Rattus norvegicus Plin5 Perilipin-5

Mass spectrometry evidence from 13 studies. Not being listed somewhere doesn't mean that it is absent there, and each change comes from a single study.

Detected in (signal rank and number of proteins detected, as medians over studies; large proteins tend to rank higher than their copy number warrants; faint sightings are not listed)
- left ventricle	rank 1200 of 5400 (1 study)
- right ventricle	rank 1300 of 5300 (1 study)
- heart ventricle	rank 1200 of 2100 (1 study)
- heart	rank 2000 of 4200 (9 studies, middle half 1300 to 2400)
- heart left ventricle	rank 2000 of 3600 (2 studies)
- right atrium	rank 3500 of 5700 (1 study)
- left atrium	rank 3700 of 5600 (1 study)

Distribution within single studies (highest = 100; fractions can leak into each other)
- right ventricle 100, left ventricle 93, right atrium 14, left atrium 5

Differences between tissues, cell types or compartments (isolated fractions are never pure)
- left atrium vs left ventricle, in heart tissue of rats: 15× lower (n=3)
- right atrium vs right ventricle, in heart tissue of rats: 7.3× lower (n=3)